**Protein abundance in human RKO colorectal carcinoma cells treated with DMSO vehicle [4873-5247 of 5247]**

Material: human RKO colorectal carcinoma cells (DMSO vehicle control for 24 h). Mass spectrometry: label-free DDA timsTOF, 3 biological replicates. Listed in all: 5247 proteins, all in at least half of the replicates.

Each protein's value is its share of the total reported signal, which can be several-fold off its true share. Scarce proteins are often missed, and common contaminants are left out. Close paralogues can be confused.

| gene name | name | amount (ppm) | detected in |
| --- | --- | --- | --- |
| TBRG1 | Transforming growth factor beta regulator 1 | 5.3 | 3/3 |
| KCTD15 | BTB/POZ domain-containing protein KCTD15 | 5.3 | 2/3 |
| YAP1 | Transcriptional coactivator YAP1 | 5.3 | 2/3 |
| SNX16 | Sorting nexin-16 | 5.3 | 3/3 |
| TUT1 | Speckle targeted PIP5K1A-regulated poly(A) polymerase | 5.3 | 3/3 |
| KIF7 | Kinesin-like protein KIF7 | 5.3 | 3/3 |
| TCF12 | Transcription factor 12 | 5.3 | 3/3 |
| DHX40 | Probable ATP-dependent RNA helicase DHX40 | 5.3 | 3/3 |
| AIF1L | Allograft inflammatory factor 1-like | 5.2 | 3/3 |
| LIAS | Lipoyl synthase, mitochondrial | 5.2 | 2/3 |
| SRGAP2 | SLIT-ROBO Rho GTPase-activating protein 2 | 5.2 | 2/3 |
| MTR | Methionine synthase | 5.2 | 3/3 |
| ARMC9 | LisH domain-containing protein ARMC9 | 5.2 | 3/3 |
| UBTD1 | Ubiquitin domain-containing protein 1 | 5.2 | 3/3 |
| PDCD2L | Programmed cell death protein 2-like | 5.2 | 2/3 |
| INTS14 | Integrator complex subunit 14 | 5.1 | 3/3 |
| AP5Z1 | AP-5 complex subunit zeta-1 | 5.1 | 3/3 |
| RNF168 | E3 ubiquitin-protein ligase RNF168 | 5.1 | 3/3 |
| GALM | Galactose mutarotase | 5.1 | 3/3 |
| SGPP1 | Sphingosine-1-phosphate phosphatase 1 | 5.1 | 3/3 |
| ECM1 | Extracellular matrix protein 1 | 5.1 | 3/3 |
| ALKBH4 | Alpha-ketoglutarate-dependent dioxygenase alkB homolog 4 | 5.1 | 2/3 |
| KCNAB2 | Voltage-gated potassium channel subunit beta-2 | 5.1 | 3/3 |
| SLC30A5 | Proton-coupled zinc antiporter SLC30A5 | 5 | 2/3 |
| INO80 | Chromatin-remodeling ATPase INO80 | 5 | 2/3 |
| SNAPC4 | snRNA-activating protein complex subunit 4 | 5 | 3/3 |
| BID | BH3-interacting domain death agonist | 5 | 3/3 |
| ARID3A | AT-rich interactive domain-containing protein 3A | 5 | 3/3 |
| CHP1 | Calcineurin B homologous protein 1 | 5 | 3/3 |
| TAPT1 | Transmembrane anterior posterior transformation protein 1 homolog | 5 | 3/3 |
| RRN3 | RNA polymerase I-specific transcription initiation factor RRN3 | 5 | 2/3 |
| NSMCE3 | Non-structural maintenance of chromosomes element 3 homolog | 5 | 3/3 |
| ZFP36L1 | mRNA decay activator protein ZFP36L1 | 5 | 2/3 |
| WDR59 | GATOR2 complex protein WDR59 | 4.9 | 3/3 |
| KBTBD11 | Kelch repeat and BTB domain-containing protein 11 | 4.9 | 3/3 |
| ST3GAL1 | CMP-N-acetylneuraminate-beta-galactosamide-alpha-2,3-sialyltransferase 1 | 4.9 | 2/3 |
| PTP4A1 | Protein tyrosine phosphatase type IVA 1 | 4.9 | 3/3 |
| DTL | Denticleless protein homolog | 4.9 | 2/3 |
| ESCO1 | N-acetyltransferase ESCO1 | 4.9 | 2/3 |
| PPP1R11 | E3 ubiquitin-protein ligase PPP1R11 | 4.9 | 3/3 |
| KIAA1191 | Putative monooxygenase p33MONOX | 4.9 | 2/3 |
| DNAJC1 | DnaJ homolog subfamily C member 1 | 4.9 | 3/3 |
| MPC1 | Mitochondrial pyruvate carrier 1 | 4.9 | 3/3 |
| TECPR1 | Tectonin beta-propeller repeat-containing protein 1 | 4.9 | 3/3 |
| BARD1 | BRCA1-associated RING domain protein 1 | 4.9 | 2/3 |
| ZNF787 | Zinc finger protein 787 | 4.9 | 3/3 |
| RIC8B | Chaperone Ric-8B | 4.9 | 2/3 |
| MRPL35 | Large ribosomal subunit protein bL35m | 4.8 | 3/3 |
| DHRS4 | Dehydrogenase/reductase SDR family member 4 | 4.8 | 3/3 |
| NAXD | ATP-dependent (S)-NAD(P)H-hydrate dehydratase | 4.8 | 3/3 |
| PITPNM1 | Membrane-associated phosphatidylinositol transfer protein 1 | 4.8 | 2/3 |
| RGMB | Repulsive guidance molecule B | 4.8 | 3/3 |
| SPG11 | Spatacsin | 4.8 | 3/3 |
| EXOG | Nuclease EXOG, mitochondrial | 4.8 | 2/3 |
| WDR83 | WD repeat domain-containing protein 83 | 4.8 | 2/3 |
| LPCAT4 | Lysophospholipid acyltransferase LPCAT4 | 4.8 | 2/3 |
| SMAP1 | Stromal membrane-associated protein 1 | 4.8 | 2/3 |
| ODF2 | Outer dense fiber protein 2 | 4.8 | 3/3 |
| FLYWCH1 | FLYWCH-type zinc finger-containing protein 1 | 4.8 | 3/3 |
| COMMD4 | COMM domain-containing protein 4 | 4.8 | 2/3 |
| WDSUB1 | WD repeat, SAM and U-box domain-containing protein 1 | 4.7 | 2/3 |
| UNC93B1 | Protein unc-93 homolog B1 | 4.7 | 3/3 |
| TXNDC11 | Thioredoxin domain-containing protein 11 | 4.7 | 2/3 |
| ZNF22 | Zinc finger protein 22 | 4.7 | 3/3 |
| MDM2 | E3 ubiquitin-protein ligase Mdm2 | 4.7 | 2/3 |
| TOP3B | DNA topoisomerase 3-beta-1 | 4.6 | 3/3 |
| TRNAU1AP | tRNA selenocysteine 1-associated protein 1 | 4.6 | 3/3 |
| SLC33A1 | Acetyl-coenzyme A transporter 1 | 4.6 | 3/3 |
| DYRK1A | Dual specificity tyrosine-phosphorylation-regulated kinase 1A | 4.6 | 3/3 |
| MLLT6 | Protein AF-17 | 4.6 | 2/3 |
| FARS2 | Phenylalanine--tRNA ligase, mitochondrial | 4.6 | 2/3 |
| TNFRSF10B | Tumor necrosis factor receptor superfamily member 10B | 4.6 | 3/3 |
| COMMD2 | COMM domain-containing protein 2 | 4.6 | 3/3 |
| PPP1R16A | Protein phosphatase 1 regulatory subunit 16A | 4.5 | 3/3 |
| RPS6KB2 | Ribosomal protein S6 kinase beta-2 | 4.5 | 2/3 |
| ATP1A3 | Sodium/potassium-transporting ATPase subunit alpha-3 | 4.5 | 3/3 |
| ZZEF1 | Zinc finger ZZ-type and EF-hand domain-containing protein 1 | 4.5 | 2/3 |
| MAN1A2 | Mannosyl-oligosaccharide 1,2-alpha-mannosidase IB | 4.5 | 3/3 |
| NCK2 | Cytoplasmic protein NCK2 | 4.5 | 3/3 |
| FAM20B | Glycosaminoglycan xylosylkinase | 4.5 | 3/3 |
| CRBN | Protein cereblon | 4.5 | 2/3 |
| CTNNAL1 | Alpha-catulin | 4.5 | 3/3 |
| VPS72 | Vacuolar protein sorting-associated protein 72 homolog | 4.5 | 3/3 |
| LRRC8D | Volume-regulated anion channel subunit LRRC8D | 4.4 | 2/3 |
| PHKB | Phosphorylase b kinase regulatory subunit beta | 4.4 | 2/3 |
| SORT1 | Sortilin | 4.4 | 3/3 |
| NISCH | Nischarin | 4.4 | 3/3 |
| CLCN7 | H(+)/Cl(-) exchange transporter 7 | 4.4 | 3/3 |
| PHLDA3 | Pleckstrin homology-like domain family A member 3 | 4.4 | 3/3 |
| MPHOSPH6 | M-phase phosphoprotein 6 | 4.4 | 3/3 |
| ZNF48 | Zinc finger protein 48 | 4.3 | 2/3 |
| OSGEPL1 | tRNA N6-adenosine threonylcarbamoyltransferase, mitochondrial | 4.3 | 3/3 |
| ADCK1 | AarF domain-containing protein kinase 1 | 4.3 | 2/3 |
| SDK1 | Protein sidekick-1 | 4.3 | 3/3 |
| POC1A | POC1 centriolar protein homolog A | 4.3 | 2/3 |
| WARS2 | Tryptophan--tRNA ligase, mitochondrial | 4.3 | 2/3 |
| INO80B | INO80 complex subunit B | 4.3 | 3/3 |
| RRAGA | Ras-related GTP-binding protein A | 4.3 | 3/3 |
| DPH5 | Diphthine methyl ester synthase | 4.2 | 3/3 |
| KCNK1 | Potassium channel subfamily K member 1 | 4.2 | 3/3 |
| PRMT3 | Protein arginine N-methyltransferase 3 | 4.2 | 3/3 |
| AKAP13 | A-kinase anchor protein 13 | 4.2 | 2/3 |
| CPNE7 | Copine-7 | 4.2 | 3/3 |
| CKAP2L | Cytoskeleton-associated protein 2-like | 4.2 | 3/3 |
| GALNT1 | Polypeptide N-acetylgalactosaminyltransferase 1 | 4.2 | 3/3 |
| PRKAR1B | cAMP-dependent protein kinase type I-beta regulatory subunit | 4.2 | 3/3 |
| ZNF385A | Zinc finger protein 385A | 4.2 | 2/3 |
| RFX3 | Transcription factor RFX3 | 4.2 | 2/3 |
| MTERF4 | Transcription termination factor 4, mitochondrial | 4.2 | 2/3 |
| FIBP | Acidic fibroblast growth factor intracellular-binding protein | 4.2 | 2/3 |
| ZNF770 | Zinc finger protein 770 | 4.2 | 3/3 |
| IFI35 | Interferon-induced 35 kDa protein | 4.2 | 3/3 |
| ZMIZ2 | Zinc finger MIZ domain-containing protein 2 | 4.2 | 3/3 |
| MAFF | Transcription factor MafF | 4.2 | 2/3 |
| AFTPH | Aftiphilin | 4.2 | 2/3 |
| NEDD4L | E3 ubiquitin-protein ligase NEDD4-like | 4.2 | 3/3 |
| WDR7 | WD repeat-containing protein 7 | 4.1 | 3/3 |
| CLCN3 | H(+)/Cl(-) exchange transporter 3 | 4.1 | 3/3 |
| NFATC3 | Nuclear factor of activated T-cells, cytoplasmic 3 | 4.1 | 3/3 |
| NSL1 | Kinetochore-associated protein NSL1 homolog | 4.1 | 2/3 |
| TRIOBP | TRIO and F-actin-binding protein | 4.1 | 3/3 |
| PPP1R35 | Protein phosphatase 1 regulatory subunit 35 | 4.1 | 2/3 |
| NUFIP1 | FMR1-interacting protein NUFIP1 | 4.1 | 3/3 |
| GTF3A | Transcription factor IIIA | 4.1 | 3/3 |
| ENSA | Alpha-endosulfine | 4.1 | 2/3 |
| SLC52A2 | Solute carrier family 52, riboflavin transporter, member 2 | 4.1 | 3/3 |
| FOXJ3 | Forkhead box protein J3 | 4.1 | 3/3 |
| TTC38 | Tetratricopeptide repeat protein 38 | 4.1 | 3/3 |
| NFX1 | Transcriptional repressor NF-X1 | 4.1 | 3/3 |
| HMGN3 | High mobility group nucleosome-binding domain-containing protein 3 | 4 | 3/3 |
| TUBAL3 | Tubulin alpha chain-like 3 | 4 | 2/3 |
| TCIRG1 | V-type proton ATPase 116 kDa subunit a 3 | 4 | 3/3 |
| TRUB2 | Pseudouridylate synthase TRUB2, mitochondrial | 4 | 2/3 |
| BTBD2 | BTB/POZ domain-containing protein 2 | 4 | 2/3 |
| UBE2J1 | Ubiquitin-conjugating enzyme E2 J1 | 4 | 3/3 |
| PPP2R2D | Serine/threonine-protein phosphatase 2A 55 kDa regulatory subunit B delta isoform | 4 | 3/3 |
| CISD3 | CDGSH iron-sulfur domain-containing protein 3, mitochondrial | 4 | 3/3 |
| LEPROTL1 | Leptin receptor overlapping transcript-like 1 | 4 | 2/3 |
| NEK4 | Serine/threonine-protein kinase Nek4 | 4 | 2/3 |
| DCP1B | mRNA-decapping enzyme 1B | 4 | 2/3 |
| HOXA5 | Homeobox protein Hox-A5 | 4 | 2/3 |
| PLEKHA5 | Pleckstrin homology domain-containing family A member 5 | 4 | 3/3 |
| LIMD2 | LIM domain-containing protein 2 | 4 | 3/3 |
| ERGIC2 | Endoplasmic reticulum-Golgi intermediate compartment protein 2 | 4 | 3/3 |
| PIBF1 | Progesterone-induced-blocking factor 1 | 4 | 3/3 |
| MAN2B1 | Lysosomal alpha-mannosidase | 3.9 | 3/3 |
| SMCO4 | Single-pass membrane and coiled-coil domain-containing protein 4 | 3.9 | 3/3 |
| SIRT6 | NAD-dependent protein deacylase sirtuin-6 | 3.9 | 2/3 |
| CDKN1A | Cyclin-dependent kinase inhibitor 1 | 3.9 | 3/3 |
| ATG4C | Cysteine protease ATG4C | 3.9 | 2/3 |
| DHX32 | Putative pre-mRNA-splicing factor ATP-dependent RNA helicase DHX32 | 3.8 | 3/3 |
| GSTCD | Glutathione S-transferase C-terminal domain-containing protein | 3.8 | 2/3 |
| PPP1R21 | Protein phosphatase 1 regulatory subunit 21 | 3.8 | 3/3 |
| C2orf69 | Mitochondrial protein C2orf69 | 3.8 | 3/3 |
| TNFRSF10A | Tumor necrosis factor receptor superfamily member 10A | 3.8 | 3/3 |
| RAB3A | Ras-related protein Rab-3A | 3.8 | 2/3 |
| CALCOCO2 | Calcium-binding and coiled-coil domain-containing protein 2 | 3.8 | 2/3 |
| TTC1 | Tetratricopeptide repeat protein 1 | 3.8 | 3/3 |
| GATA4 | Transcription factor GATA-4 | 3.7 | 2/3 |
| CARNMT1 | Carnosine N-methyltransferase | 3.7 | 2/3 |
| PHF10 | PHD finger protein 10 | 3.7 | 3/3 |
| TBL1X | F-box-like/WD repeat-containing protein TBL1X | 3.7 | 2/3 |
| EGFR | Epidermal growth factor receptor | 3.7 | 3/3 |
| KANK1 | KN motif and ankyrin repeat domain-containing protein 1 | 3.7 | 3/3 |
| SCAPER | S phase cyclin A-associated protein in the endoplasmic reticulum | 3.7 | 3/3 |
| SRBD1 | S1 RNA-binding domain-containing protein 1 | 3.7 | 3/3 |
| TLCD3A | TLC domain-containing protein 3A | 3.7 | 2/3 |
| THADA | tRNA (32-2'-O)-methyltransferase regulator THADA | 3.7 | 2/3 |
| YIPF5 | Protein YIPF5 | 3.7 | 3/3 |
| SLC18B1 | MFS-type transporter SLC18B1 | 3.7 | 3/3 |
| ZNF143 | Zinc finger protein 143 | 3.7 | 3/3 |
| ATG5 | Autophagy protein 5 | 3.7 | 3/3 |
| MED31 | Mediator of RNA polymerase II transcription subunit 31 | 3.7 | 3/3 |
| WDR13 | WD repeat-containing protein 13 | 3.6 | 3/3 |
| TUBGCP6 | Gamma-tubulin complex component 6 | 3.6 | 3/3 |
| MICU1 | Calcium uptake protein 1, mitochondrial | 3.6 | 2/3 |
| ZBTB43 | Zinc finger and BTB domain-containing protein 43 | 3.6 | 2/3 |
| B3GAT3 | Galactosylgalactosylxylosylprotein 3-beta-glucuronosyltransferase 3 | 3.6 | 3/3 |
| TMEM9B | Transmembrane protein 9B | 3.6 | 3/3 |
| PSEN1 | Presenilin-1 | 3.6 | 3/3 |
| TRIM65 | E3 ubiquitin-protein ligase TRIM65 | 3.6 | 2/3 |
| BCKDHB | 2-oxoisovalerate dehydrogenase subunit beta, mitochondrial | 3.6 | 2/3 |
| PTMS | Parathymosin | 3.5 | 3/3 |
| NET1 | Neuroepithelial cell-transforming gene 1 protein | 3.5 | 3/3 |
| MEX3C | RNA-binding E3 ubiquitin-protein ligase MEX3C | 3.5 | 2/3 |
| ALG2 | Alpha-1,3/1,6-mannosyltransferase ALG2 | 3.5 | 3/3 |
| ZNF516 | Zinc finger protein 516 | 3.5 | 3/3 |
| EXT2 | Exostosin-2 | 3.4 | 2/3 |
| HEBP2 | Heme-binding protein 2 | 3.4 | 2/3 |
| LAMTOR2 | Ragulator complex protein LAMTOR2 | 3.4 | 2/3 |
| BORCS6 | BLOC-1-related complex subunit 6 | 3.4 | 3/3 |
| RAB24 | Ras-related protein Rab-24 | 3.4 | 3/3 |
| TPRN | Taperin | 3.4 | 3/3 |
| RPA3 | Replication protein A 14 kDa subunit | 3.4 | 3/3 |
| MTG2 | Mitochondrial ribosome-associated GTPase 2 | 3.4 | 3/3 |
| ALG11 | GDP-Man:Man(3)GlcNAc(2)-PP-Dol alpha-1,2-mannosyltransferase | 3.4 | 2/3 |
| TBC1D14 | TBC1 domain family member 14 | 3.4 | 3/3 |
| OPTN | Optineurin | 3.4 | 3/3 |
| MED19 | Mediator of RNA polymerase II transcription subunit 19 | 3.4 | 3/3 |
| HSD17B8 | (3R)-3-hydroxyacyl-CoA dehydrogenase | 3.4 | 2/3 |
| RNF123 | E3 ubiquitin-protein ligase RNF123 | 3.4 | 2/3 |
| MT1E | Metallothionein-1E | 3.3 | 3/3 |
| MTFR1 | Mitochondrial fission regulator 1 | 3.3 | 2/3 |
| SZRD1 | SUZ RNA-binding domain-containing | 3.3 | 2/3 |
| TEAD4 | Transcriptional enhancer factor TEF-3 | 3.3 | 2/3 |
| ANO10 | Anoctamin-10 | 3.3 | 3/3 |
| TMEM185B | Transmembrane protein 185B | 3.3 | 2/3 |
| DCUN1D4 | DCN1-like protein 4 | 3.3 | 3/3 |
| ATG13 | Autophagy-related protein 13 | 3.3 | 2/3 |
| CEP85 | Centrosomal protein of 85 kDa | 3.3 | 3/3 |
| ADAT1 | tRNA-specific adenosine deaminase 1 | 3.3 | 2/3 |
| C2orf76 | UPF0538 protein C2orf76 | 3.3 | 2/3 |
| DDX59 | Probable ATP-dependent RNA helicase DDX59 | 3.3 | 2/3 |
| DAB2IP | Disabled homolog 2-interacting protein | 3.3 | 2/3 |
| USP46 | Ubiquitin carboxyl-terminal hydrolase 46 | 3.3 | 3/3 |
| MT1X | Metallothionein-1X | 3.2 | 2/3 |
| L3MBTL2 | Lethal(3)malignant brain tumor-like protein 2 | 3.2 | 3/3 |
| CPS1 | Carbamoyl-phosphate synthase [ammonia], mitochondrial | 3.2 | 3/3 |
| CDC45 | Cell division control protein 45 homolog | 3.2 | 3/3 |
| RNPC3 | RNA-binding region-containing protein 3 | 3.2 | 3/3 |
| MDK | Midkine | 3.2 | 2/3 |
| SMG6 | Telomerase-binding protein EST1A | 3.2 | 3/3 |
| LPP | Lipoma-preferred partner | 3.2 | 2/3 |
| SYTL4 | Synaptotagmin-like protein 4 | 3.2 | 3/3 |
| TPP1 | Tripeptidyl-peptidase 1 | 3.2 | 2/3 |
| TMEM131 | Transmembrane protein 131 | 3.2 | 2/3 |
| ZFYVE19 | Abscission/NoCut checkpoint regulator | 3.2 | 3/3 |
| BRD8 | Bromodomain-containing protein 8 | 3.1 | 2/3 |
| ERICH1 | Glutamate-rich protein 1 | 3.1 | 2/3 |
| RFXAP | Regulatory factor X-associated protein | 3.1 | 3/3 |
| GPALPP1 | GPALPP motifs-containing protein 1 | 3.1 | 2/3 |
| ATP2B4 | Plasma membrane calcium-transporting ATPase 4 | 3.1 | 2/3 |
| ZNF316 | Zinc finger protein 316 | 3.1 | 3/3 |
| PHLDB3 | Pleckstrin homology-like domain family B member 3 | 3.1 | 3/3 |
| CGN | Cingulin | 3.1 | 2/3 |
| BCAM | Basal cell adhesion molecule | 3.1 | 3/3 |
| VPS39 | Vam6/Vps39-like protein | 3.1 | 2/3 |
| DVL1 | Segment polarity protein dishevelled homolog DVL-1 | 3.1 | 2/3 |
| EI24 | Etoposide-induced protein 2.4 homolog | 3 | 2/3 |
| ZKSCAN8 | Zinc finger protein with KRAB and SCAN domains 8 | 3 | 2/3 |
| ITGB1BP1 | Integrin beta-1-binding protein 1 | 3 | 3/3 |
| LIN9 | Protein lin-9 homolog | 3 | 2/3 |
| NHSL1 | NHS-like protein 1 | 3 | 3/3 |
| ALG3 | Dol-P-Man:Man(5)GlcNAc(2)-PP-Dol alpha-1,3-mannosyltransferase | 3 | 2/3 |
| NGEF | Ephexin-1 | 3 | 3/3 |
| PHC1 | Polyhomeotic-like protein 1 | 3 | 3/3 |
| SSX2IP | Afadin- and alpha-actinin-binding protein | 3 | 2/3 |
| NCAPH2 | Condensin-2 complex subunit H2 | 2.9 | 2/3 |
| AADAT | Kynurenine/alpha-aminoadipate aminotransferase, mitochondrial | 2.9 | 2/3 |
| DPCD | Protein DPCD | 2.9 | 3/3 |
| SPPL2A | Signal peptide peptidase-like 2A | 2.9 | 3/3 |
| TRAPPC9 | Trafficking protein particle complex subunit 9 | 2.9 | 2/3 |
| RP2 | Protein XRP2 | 2.8 | 3/3 |
| REST | RE1-silencing transcription factor | 2.8 | 2/3 |
| POP5 | Ribonuclease P/MRP protein subunit POP5 | 2.8 | 2/3 |
| ZNF281 | Zinc finger protein 281 | 2.8 | 3/3 |
| VHL | von Hippel-Lindau disease tumor suppressor | 2.8 | 2/3 |
| TUBGCP5 | Gamma-tubulin complex component 5 | 2.8 | 2/3 |
| ADNP2 | Activity-dependent neuroprotector homeobox protein 2 | 2.8 | 2/3 |
| FOCAD | Focadhesin | 2.8 | 3/3 |
| PSRC1 | Proline/serine-rich coiled-coil protein 1 | 2.8 | 2/3 |
| ATM | Serine-protein kinase ATM | 2.7 | 2/3 |
| ING1 | Inhibitor of growth protein 1 | 2.7 | 2/3 |
| KCTD18 | BTB/POZ domain-containing protein KCTD18 | 2.7 | 2/3 |
| YEATS4 | YEATS domain-containing protein 4 | 2.6 | 2/3 |
| CCND3 | G1/S-specific cyclin-D3 | 2.6 | 2/3 |
| TERF1 | Telomeric repeat-binding factor 1 | 2.6 | 3/3 |
| PLA2G4A | Cytosolic phospholipase A2 | 2.6 | 2/3 |
| UHRF2 | E3 ubiquitin-protein ligase UHRF2 | 2.5 | 2/3 |
| CEP78 | Centrosomal protein of 78 kDa | 2.5 | 2/3 |
| STK35 | Serine/threonine-protein kinase 35 | 2.5 | 2/3 |
| PHACTR2 | Phosphatase and actin regulator 2 | 2.5 | 3/3 |
| FEM1B | Protein fem-1 homolog B | 2.5 | 3/3 |
| DPP7 | Dipeptidyl peptidase 2 | 2.5 | 3/3 |
| RGPD1 | RANBP2-like and GRIP domain-containing protein 1 | 2.5 | 3/3 |
| PSMG4 | Proteasome assembly chaperone 4 | 2.5 | 2/3 |
| BNIP2 | BCL2/adenovirus E1B 19 kDa protein-interacting protein 2 | 2.5 | 2/3 |
| CCDC88C | Protein Daple | 2.5 | 2/3 |
| RASSF4 | Ras association domain-containing protein 4 | 2.4 | 2/3 |
| RFX5 | DNA-binding protein RFX5 | 2.4 | 3/3 |
| KIF13A | Kinesin-like protein KIF13A | 2.4 | 2/3 |
| CDCA7 | Cell division cycle-associated protein 7 | 2.4 | 2/3 |
| ENGASE | Cytosolic endo-beta-N-acetylglucosaminidase | 2.4 | 2/3 |
| MEX3A | RNA-binding protein MEX3A | 2.4 | 2/3 |
| ZFX | Zinc finger X-chromosomal protein | 2.4 | 3/3 |
| VEZF1 | Vascular endothelial zinc finger 1 | 2.4 | 3/3 |
| DIS3L | DIS3-like exonuclease 1 | 2.4 | 2/3 |
| MTIF3 | Translation initiation factor IF-3, mitochondrial | 2.3 | 3/3 |
| PRPF18 | Pre-mRNA-splicing factor 18 | 2.3 | 2/3 |
| POT1 | Protection of telomeres protein 1 | 2.3 | 2/3 |
| PARL | Presenilin-associated rhomboid-like protein, mitochondrial | 2.3 | 2/3 |
| STAT2 | Signal transducer and activator of transcription 2 | 2.3 | 3/3 |
| SLC25A38 | Mitochondrial glycine transporter | 2.3 | 2/3 |
| SEC14L4 | SEC14-like protein 4 | 2.3 | 2/3 |
| NUDT8 | Mitochondrial coenzyme A diphosphatase NUDT8 | 2.3 | 3/3 |
| SLC38A10 | Solute carrier family 38 member 10 | 2.3 | 2/3 |
| ZFYVE26 | Zinc finger FYVE domain-containing protein 26 | 2.3 | 2/3 |
| OSBP2 | Oxysterol-binding protein 2 | 2.3 | 2/3 |
| FBH1 | F-box DNA helicase 1 | 2.3 | 2/3 |
| JADE1 | Protein Jade-1 | 2.3 | 2/3 |
| ENOPH1 | Enolase-phosphatase E1 | 2.2 | 2/3 |
| MLX | Max-like protein X | 2.2 | 2/3 |
| MON2 | Protein MON2 homolog | 2.2 | 2/3 |
| PCGF6 | Polycomb group RING finger protein 6 | 2.2 | 3/3 |
| ADGRG6 | Adhesion G-protein coupled receptor G6 | 2.2 | 2/3 |
| ZNF226 | Zinc finger protein 226 | 2.2 | 2/3 |
| STX18 | Syntaxin-18 | 2.2 | 3/3 |
| MTMR14 | Phosphatidylinositol-3,5-bisphosphate 3-phosphatase MTMR14 | 2.2 | 2/3 |
| VPS13D | Intermembrane lipid transfer protein VPS13D | 2.2 | 3/3 |
| ATN1 | Atrophin-1 | 2.2 | 2/3 |
| ZNF330 | Zinc finger protein 330 | 2.2 | 2/3 |
| DDX19B | ATP-dependent RNA helicase DDX19B | 2.2 | 3/3 |
| LACTB | Serine beta-lactamase-like protein LACTB, mitochondrial | 2.1 | 2/3 |
| FPGT | Fucose-1-phosphate guanylyltransferase | 2.1 | 3/3 |
| PHPT1 | 14 kDa phosphohistidine phosphatase | 2.1 | 2/3 |
| ANKRD27 | Ankyrin repeat domain-containing protein 27 | 2.1 | 3/3 |
| NPRL3 | GATOR1 complex protein NPRL3 | 2 | 2/3 |
| SKIC2 | Superkiller complex protein 2 | 2 | 2/3 |
| ADAM17 | Disintegrin and metalloproteinase domain-containing protein 17 | 2 | 2/3 |
| TNIK | TRAF2 and NCK-interacting protein kinase | 2 | 3/3 |
| GGPS1 | Geranylgeranyl pyrophosphate synthase | 1.9 | 2/3 |
| LIN54 | Protein lin-54 homolog | 1.9 | 3/3 |
| Q6ZSR9 | Uncharacterized protein FLJ45252 | 1.9 | 2/3 |
| STK25 | Serine/threonine-protein kinase 25 | 1.9 | 3/3 |
| EPC1 | Enhancer of polycomb homolog 1 | 1.9 | 2/3 |
| KBTBD8 | Kelch repeat and BTB domain-containing protein 8 | 1.9 | 2/3 |
| ZFP64 | Zinc finger protein 64 | 1.9 | 2/3 |
| HDDC3 | Guanosine-3',5'-bis(diphosphate) 3'-pyrophosphohydrolase MESH1 | 1.8 | 2/3 |
| KANSL1 | KAT8 regulatory NSL complex subunit 1 | 1.8 | 2/3 |
| TBC1D5 | TBC1 domain family member 5 | 1.8 | 2/3 |
| HPS3 | BLOC-2 complex member HPS3 | 1.8 | 2/3 |
| SMYD3 | Histone-lysine N-methyltransferase SMYD3 | 1.8 | 2/3 |
| GLA | Alpha-galactosidase A | 1.8 | 2/3 |
| IRF5 | Interferon regulatory factor 5 | 1.8 | 2/3 |
| GPAT3 | Glycerol-3-phosphate acyltransferase 3 | 1.8 | 2/3 |
| ZNF888 | Zinc finger protein 888 | 1.7 | 2/3 |
| SPATA33 | Spermatogenesis-associated protein 33 | 1.7 | 2/3 |
| SCARB1 | Scavenger receptor class B member 1 | 1.7 | 2/3 |
| NGLY1 | Peptide-N(4)-(N-acetyl-beta-glucosaminyl)asparagine amidase | 1.7 | 2/3 |
| ETV3 | ETS translocation variant 3 | 1.7 | 2/3 |
| PARP16 | Protein mono-ADP-ribosyltransferase PARP16 | 1.7 | 2/3 |
| MBNL3 | Muscleblind-like protein 3 | 1.7 | 2/3 |
| ATG2A | Autophagy-related protein 2 homolog A | 1.7 | 2/3 |
| BAZ2B | Bromodomain adjacent to zinc finger domain protein 2B | 1.6 | 2/3 |
| LRRC42 | Leucine-rich repeat-containing protein 42 | 1.6 | 2/3 |
| PKP2 | Plakophilin-2 | 1.6 | 2/3 |
| VRK2 | Serine/threonine-protein kinase VRK2 | 1.6 | 2/3 |
| CENPO | Centromere protein O | 1.6 | 2/3 |
| ZBTB24 | Zinc finger and BTB domain-containing protein 24 | 1.5 | 2/3 |
| BLTP2 | Bridge-like lipid transfer protein family member 2 | 1.5 | 2/3 |
| PIEZO1 | Piezo-type mechanosensitive ion channel component 1 | 1.5 | 2/3 |
| CEBPG | CCAAT/enhancer-binding protein gamma | 1.4 | 2/3 |
| DIP2A | Disco-interacting protein 2 homolog A | 1.4 | 3/3 |
| LZTS2 | Leucine zipper putative tumor suppressor 2 | 1.4 | 2/3 |
| EGR1 | Early growth response protein 1 | 1.4 | 2/3 |
| LMBR1 | Limb region 1 protein homolog | 1.4 | 2/3 |
| EHBP1 | EH domain-binding protein 1 | 1.4 | 2/3 |
| EDRF1 | Erythroid differentiation-related factor 1 | 1.4 | 2/3 |
| MON1B | Vacuolar fusion protein MON1 homolog B | 1.4 | 2/3 |
| TARS3 | Threonine--tRNA ligase 2, cytoplasmic | 1.4 | 2/3 |
| NOL12 | Nucleolar protein 12 | 1.4 | 2/3 |
| PNPLA8 | Calcium-independent phospholipase A2-gamma | 1.4 | 2/3 |
| RNF214 | RING finger protein 214 | 1.3 | 2/3 |
| KRT18 | Keratin, type I cytoskeletal 18 | 1.3 | 2/3 |
| ANKRD40 | Ankyrin repeat domain-containing protein 40 | 1.3 | 2/3 |
| VIM | Vimentin | 1.3 | 3/3 |
| MET | Hepatocyte growth factor receptor | 1.3 | 2/3 |
| TMEM120B | Transmembrane protein 120B | 1.2 | 2/3 |
| STRIP2 | Striatin-interacting protein 2 | 1.1 | 3/3 |
| TIGD2 | Tigger transposable element-derived protein 2 | 1.1 | 2/3 |
| FAM76B | Protein FAM76B | 0.97 | 2/3 |
| UBOX5 | RING finger protein 37 | 0.84 | 2/3 |
| ZNF597 | Zinc finger protein 597 | 0.72 | 2/3 |
| ZBED1 | E3 SUMO-protein ligase ZBED1 | 0.71 | 2/3 |
| SASS6 | Spindle assembly abnormal protein 6 homolog | 0.69 | 2/3 |